**Tb927.10.7410, succinyl-CoA ligase in Trypanosoma brucei**

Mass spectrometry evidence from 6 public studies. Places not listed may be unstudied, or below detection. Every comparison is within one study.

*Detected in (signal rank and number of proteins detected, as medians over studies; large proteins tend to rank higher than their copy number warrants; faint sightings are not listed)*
cultured cells [#98 of 3700 (4 studies, 14 to 310)]
bloodstream form [#180 of 3900 (1 study)]

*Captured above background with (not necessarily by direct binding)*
TbVPS23 pull-down vs untagged control pull-down — anti-GFP pull-downs from cryomilled Trypanosoma brucei cells — 4-fold (n=2)